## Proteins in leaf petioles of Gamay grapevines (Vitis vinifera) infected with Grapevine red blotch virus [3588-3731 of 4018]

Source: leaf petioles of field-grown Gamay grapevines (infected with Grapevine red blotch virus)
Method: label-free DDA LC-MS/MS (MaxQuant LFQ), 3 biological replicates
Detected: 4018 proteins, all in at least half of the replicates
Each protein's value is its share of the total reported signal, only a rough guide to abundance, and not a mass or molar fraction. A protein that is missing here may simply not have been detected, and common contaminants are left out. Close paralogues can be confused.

| rank | gene | name | share (ppm) | seen in |
| --- | --- | --- | --- | --- |
| 3588 | VIT_01s0011g05500 | glucan endo-1,3-beta-D-glucosidase | 5.6 | 2/3 |
| 3589 | VIT_07s0005g00170 | Stress-related protein | 5.6 | 3/3 |
| 3590 | VIT_02s0025g01250 | Protein SEH1 | 5.6 | 3/3 |
| 3591 | VITISV_020999 | Uncharacterized protein | 5.6 | 3/3 |
| 3592 | VIT_08s0007g07450 | YTH domain-containing family protein | 5.6 | 3/3 |
| 3593 | VIT_02s0241g00090 | Prokaryotic-type class I peptide chain release factors domain-containing protein | 5.6 | 3/3 |
| 3594 | VITISV_001979 | Alpha/beta hydrolase fold-3 domain-containing protein | 5.6 | 2/3 |
| 3595 | VIT_04s0008g04350 | t-SNARE coiled-coil homology domain-containing protein | 5.6 | 3/3 |
| 3596 | VIT_15s0046g00300 | Exportin-2 | 5.6 | 2/3 |
| 3597 | VIT_18s0164g00040 | IST1-like protein | 5.6 | 3/3 |
| 3598 | VIT_12s0035g00840 | Coiled-coil domain-containing protein 47 | 5.5 | 3/3 |
| 3599 | VIT_18s0001g03600 | Class II Histidinyl-tRNA synthetase (HisRS)-like catalytic core domain-containing protein | 5.5 | 3/3 |
| 3600 | VIT_05s0094g00530 | DUF4005 domain-containing protein | 5.5 | 3/3 |
| 3601 | FLS4 | Uncharacterized protein | 5.5 | 2/3 |
| 3602 | VIT_14s0083g00690 | Hexosyltransferase | 5.5 | 3/3 |
| 3603 | VIT_07s0031g00200 | CBS domain-containing protein | 5.5 | 3/3 |
| 3604 | VIT_18s0001g13750 | RCC1-like domain-containing protein | 5.5 | 3/3 |
| 3605 | VITISV_016640 | Uncharacterized protein | 5.5 | 3/3 |
| 3606 | VIT_12s0134g00450 | Receptor-like serine/threonine-protein kinase | 5.5 | 3/3 |
| 3607 | VIT_02s0025g02880 | Subtilisin-like protease SBT3.6 | 5.5 | 2/3 |
| 3608 | VIT_08s0058g00680 | CASP-like protein | 5.5 | 2/3 |
| 3609 | VIT_01s0011g03120 | Metallo-beta-lactamase domain-containing protein | 5.4 | 2/3 |
| 3610 | VIT_19s0014g05310 | Protein transport protein Sec24-like | 5.4 | 2/3 |
| 3611 | VIT_08s0007g06030 | glucan endo-1,3-beta-D-glucosidase | 5.4 | 2/3 |
| 3612 | VIT_00s0404g00080 | Vacuolar protein sorting-associated protein 28 homolog | 5.4 | 3/3 |
| 3613 | VIT_10s0042g00200 | Thioredoxin domain-containing protein | 5.4 | 3/3 |
| 3614 | VIT_08s0007g03720 | Calcineurin-like phosphoesterase domain-containing protein | 5.4 | 2/3 |
| 3615 | VIT_01s0011g02280 | Alanine--tRNA ligase | 5.4 | 3/3 |
| 3616 | VIT_18s0001g04770 | SAP domain-containing protein | 5.4 | 3/3 |
| 3617 | VIT_03s0038g00140 | Glycosyltransferase 61 catalytic domain-containing protein | 5.4 | 3/3 |
| 3618 | VIT_08s0007g05170 | Uncharacterized protein | 5.4 | 3/3 |
| 3619 | VIT_01s0026g00200 | Xyloglucan endotransglucosylase/hydrolase | 5.3 | 2/3 |
| 3620 | VIT_02s0033g01300 | Uncharacterized protein | 5.3 | 3/3 |
| 3621 | VIT_19s0090g01590 | Mitochondrial import inner membrane translocase subunit TIM22-2 | 5.3 | 2/3 |
| 3622 | VIT_09s0002g01740 | non-specific serine/threonine protein kinase | 5.3 | 3/3 |
| 3623 | VIT_11s0118g00510 | NEDD8 ultimate buster 1 | 5.3 | 2/3 |
| 3624 | VIT_10s0092g00090 | ribose-5-phosphate isomerase | 5.3 | 3/3 |
| 3625 | VIT_08s0040g00270 | TOG domain-containing protein | 5.3 | 2/3 |
| 3626 | VIT_14s0060g00360 | Aminotransferase class V domain-containing protein | 5.3 | 3/3 |
| 3627 | VIT_19s0090g01210 | peptidylprolyl isomerase | 5.3 | 3/3 |
| 3628 | VIT_05s0020g01200 | Kinesin-like protein | 5.3 | 3/3 |
| 3629 | VIT_19s0085g00040 | Ubiquitin-like domain-containing protein | 5.3 | 3/3 |
| 3630 | VIT_10s0003g04900 | ADP-ribosylation factor GTPase-activating protein AGD12 | 5.3 | 3/3 |
| 3631 | VIT_03s0038g00860 | BZIP domain-containing protein | 5.3 | 3/3 |
| 3632 | VIT_04s0008g01270 | Hexosyltransferase | 5.3 | 2/3 |
| 3633 | VIT_18s0001g13570 | EF-hand domain-containing protein | 5.2 | 3/3 |
| 3634 | VIT_12s0142g00670 | RNA helicase | 5.2 | 3/3 |
| 3635 | VIT_18s0001g03590 | histidine--tRNA ligase | 5.2 | 2/3 |
| 3636 | VIT_01s0137g00500 | Paramyosin | 5.2 | 3/3 |
| 3637 | VIT_11s0016g03410 | Ninja-family protein | 5.2 | 3/3 |
| 3638 | VIT_10s0003g04720 | DNA-damage-repair/toleration protein DRT111, chloroplastic | 5.1 | 3/3 |
| 3639 | VIT_00s0646g00030 | non-specific serine/threonine protein kinase | 5.1 | 3/3 |
| 3640 | VIT_13s0019g04590 | ArsA/GET3 Anion-transporting ATPase-like domain-containing protein | 5.1 | 3/3 |
| 3641 | VIT_14s0066g01380 | Photosystem I assembly factor PSA3, chloroplastic | 5.1 | 3/3 |
| 3642 | VIT_03s0038g04210 | non-specific serine/threonine protein kinase | 5.1 | 3/3 |
| 3643 | VIT_06s0004g01200 | 1,3-beta-glucan synthase | 5.1 | 3/3 |
| 3644 | VITISV_002200 | NPH3 domain-containing protein | 5.1 | 2/3 |
| 3645 | VIT_15s0048g00360 | 3-phosphoshikimate 1-carboxyvinyltransferase | 5.1 | 3/3 |
| 3646 | VIT_13s0019g02390 | Folylpolyglutamate synthase | 5.1 | 3/3 |
| 3647 | VIT_09s0002g02310 | Metallo-beta-lactamase domain-containing protein | 5 | 3/3 |
| 3648 | VIT_10s0003g02050 | Cyclic phosphodiesterase | 5 | 3/3 |
| 3649 | VIT_13s0019g00320 | PsbP C-terminal domain-containing protein | 5 | 3/3 |
| 3650 | rplB | Uncharacterized protein | 5 | 3/3 |
| 3651 | EFTS | Elongation factor Ts, mitochondrial | 5 | 3/3 |
| 3652 | VIT_00s0259g00120 | Oligopeptide transporter 3 | 5 | 3/3 |
| 3653 | VIT_14s0081g00240 | phosphoribosylaminoimidazole carboxylase | 5 | 3/3 |
| 3654 | VIT_00s0652g00020 | Fiber protein Fb34 | 5 | 3/3 |
| 3655 | VIT_18s0001g02810 | AMP-dependent synthetase/ligase domain-containing protein | 5 | 2/3 |
| 3656 | VITISV_020275 | Protein CDI | 4.9 | 3/3 |
| 3657 | VIT_04s0008g03370 | Transcriptional regulatory protein | 4.9 | 3/3 |
| 3658 | VIT_12s0034g02440 | Disease resistance RPP13-like protein 1 | 4.9 | 2/3 |
| 3659 | VIT_07s0031g02410 | PsbP C-terminal domain-containing protein | 4.9 | 3/3 |
| 3660 | VIT_09s0002g07500 | AB hydrolase-1 domain-containing protein | 4.9 | 2/3 |
| 3661 | VIT_19s0015g01010 | Farnesyl diphosphate synthase | 4.9 | 2/3 |
| 3662 | VITISV_004569 | Uncharacterized protein | 4.9 | 3/3 |
| 3663 | VIT_01s0026g01080 | Serine/threonine-protein phosphatase | 4.9 | 2/3 |
| 3664 | VIT_04s0023g01520 | Uncharacterized protein | 4.9 | 3/3 |
| 3665 | CWINV | Beta-fructofuranosidase, insoluble isoenzyme CWINV1 | 4.9 | 3/3 |
| 3666 | VIT_18s0001g05160 | Fibronectin type III-like domain-containing protein | 4.9 | 2/3 |
| 3667 | VIT_01s0011g00870 | Macro domain-containing protein | 4.8 | 2/3 |
| 3668 | VITISV_013675 | alpha-1,2-Mannosidase | 4.8 | 3/3 |
| 3669 | VIT_13s0019g00850 | Brix domain-containing protein | 4.8 | 3/3 |
| 3670 | VIT_10s0116g00160 | Chromatin remodeling protein EBS | 4.8 | 3/3 |
| 3671 | VITISV_015362 | Bifunctional inhibitor/plant lipid transfer protein/seed storage helical domain-containing protein | 4.8 | 2/3 |
| 3672 | VIT_11s0052g01390 | Bifunctional dethiobiotin synthetase/7,8-diamino-pelargonic acid aminotransferase, mitochondrial | 4.8 | 2/3 |
| 3673 | VIT_03s0088g00380 | Tubulin alpha chain | 4.8 | 2/3 |
| 3674 | VIT_18s0089g01240 | CLP protease regulatory subunit CLPX3, mitochondrial | 4.8 | 3/3 |
| 3675 | VIT_17s0000g02520 | Uncharacterized protein | 4.8 | 3/3 |
| 3676 | VITISV_027042 | Uncharacterized protein | 4.8 | 2/3 |
| 3677 | VIT_15s0048g00460 | Pectinesterase inhibitor domain-containing protein | 4.8 | 2/3 |
| 3678 | VITISV_002630 | Uncharacterized protein | 4.8 | 3/3 |
| 3679 | VIT_08s0056g01070 | Protein DETOXIFICATION | 4.8 | 3/3 |
| 3680 | VIT_13s0019g02000 | PUM-HD domain-containing protein | 4.8 | 3/3 |
| 3681 | VIT_14s0083g00360 | Uncharacterized protein | 4.8 | 3/3 |
| 3682 | VIT_02s0025g02550 | AB hydrolase-1 domain-containing protein | 4.8 | 3/3 |
| 3683 | VIT_08s0058g00460 | DUF538 domain-containing protein | 4.7 | 3/3 |
| 3684 | VITISV_033511 | Phosphoglycerate mutase-like protein 1 | 4.7 | 2/3 |
| 3685 | VIT_16s0098g00280 | Uncharacterized protein | 4.7 | 2/3 |
| 3686 | VIT_07s0104g00880 | Histidine-containing phosphotransfer protein | 4.7 | 2/3 |
| 3687 | VIT_08s0056g00770 | CID domain-containing protein | 4.7 | 2/3 |
| 3688 | VIT_12s0028g03200 | Aminotransferase class I/classII large domain-containing protein | 4.7 | 2/3 |
| 3689 | VIT_12s0057g00550 | WRKY domain-containing protein | 4.7 | 3/3 |
| 3690 | VIT_14s0060g01370 | U1-type domain-containing protein | 4.7 | 3/3 |
| 3691 | VIT_11s0016g04690 | Heme-binding-like protein, chloroplastic | 4.7 | 3/3 |
| 3692 | VIT_02s0087g00770 | ABC transporter E family member 2 | 4.6 | 3/3 |
| 3693 | VIT_01s0011g03200 | GDT1 family protein | 4.6 | 3/3 |
| 3694 | HT7 | Hexose transporter 7 | 4.6 | 2/3 |
| 3695 | VIT_07s0141g01050 | Uncharacterized protein | 4.6 | 3/3 |
| 3696 | VIT_08s0007g00480 | Oxysterol-binding protein-related protein 3C | 4.6 | 2/3 |
| 3697 | VIT_05s0049g01330 | Glycolipid transfer protein domain-containing protein | 4.6 | 3/3 |
| 3698 | VIT_19s0015g01040 | Uncharacterized protein | 4.6 | 3/3 |
| 3699 | VIT_08s0058g00870 | Protein LURP-one-related 15 | 4.6 | 3/3 |
| 3700 | VIT_12s0028g02100 | S5 DRBM domain-containing protein | 4.6 | 3/3 |
| 3701 | VIT_19s0014g04860 | ATP synthase subunit g, mitochondrial | 4.5 | 2/3 |
| 3702 | VIT_06s0004g02370 | NAD-dependent epimerase/dehydratase domain-containing protein | 4.5 | 3/3 |
| 3703 | VIT_15s0048g00910 | DUF1499 domain-containing protein | 4.5 | 2/3 |
| 3704 | VIT_04s0008g06260 | Ribosomal RNA-processing protein 42 | 4.5 | 3/3 |
| 3705 | VIT_01s0146g00120 | Amidohydrolase-related domain-containing protein | 4.5 | 2/3 |
| 3706 | VITISV_028099 | Uncharacterized protein | 4.5 | 3/3 |
| 3707 | VIT_16s0039g02240 | ADP-ribosylation factor | 4.4 | 3/3 |
| 3708 | VIT_17s0000g08940 | FKBP12-interacting protein of 37 kDa | 4.4 | 2/3 |
| 3709 | VIT_08s0007g07470 | Uncharacterized protein | 4.4 | 3/3 |
| 3710 | VIT_00s0585g00030 | Alpha-1,3-mannosyl-glycoprotein 2-beta-N-acetylglucosaminyltransferase | 4.4 | 2/3 |
| 3711 | VITISV_004635 | Inosine nucleosidase | 4.4 | 3/3 |
| 3712 | VIT_07s0005g03310 | Actin-depolymerizing factor | 4.4 | 3/3 |
| 3713 | VIT_17s0000g07310 | phosphoserine phosphatase | 4.4 | 2/3 |
| 3714 | VIT_01s0011g03620 | Serine aminopeptidase S33 domain-containing protein | 4.4 | 3/3 |
| 3715 | VIT_06s0061g01240 | C2H2-type domain-containing protein | 4.3 | 3/3 |
| 3716 | VIT_04s0069g01100 | Transmembrane protein 208-like | 4.3 | 3/3 |
| 3717 | VITISV_013558 | Uncharacterized protein | 4.3 | 3/3 |
| 3718 | VIT_02s0012g02250 | BZIP domain-containing protein | 4.3 | 2/3 |
| 3719 | VIT_07s0005g01440 | Vacuolar protein sorting-associated protein 51 homolog | 4.3 | 3/3 |
| 3720 | VIT_11s0016g02060 | DNA repair protein recA-like 3, mitochondrial | 4.3 | 3/3 |
| 3721 | VITISV_029535 | allantoate deiminase | 4.3 | 3/3 |
| 3722 | VIT_14s0060g01030 | Thioredoxin domain-containing protein | 4.3 | 3/3 |
| 3723 | VIT_08s0007g05120 | DNA gyrase subunit B | 4.3 | 2/3 |
| 3724 | VIT_16s0039g01850 | t-SNARE coiled-coil homology domain-containing protein | 4.3 | 3/3 |
| 3725 | PLDZ | PLD phosphodiesterase domain-containing protein | 4.3 | 2/3 |
| 3726 | VIT_06s0004g01880 | Bacterial surface antigen (D15) domain-containing protein | 4.3 | 2/3 |
| 3727 | VIT_05s0051g00640 | Purple acid phosphatase | 4.3 | 3/3 |
| 3728 | VIT_07s0005g00180 | AIG1-type G domain-containing protein | 4.3 | 2/3 |
| 3729 | VIT_02s0236g00040 | PPIase cyclophilin-type domain-containing protein | 4.2 | 2/3 |
| 3730 | VIT_18s0041g00730 | eRF1/Pelota-like N-terminal domain-containing protein | 4.2 | 3/3 |
| 3731 | VIT_05s0020g03710 | N-acetyltransferase domain-containing protein | 4.2 | 2/3 |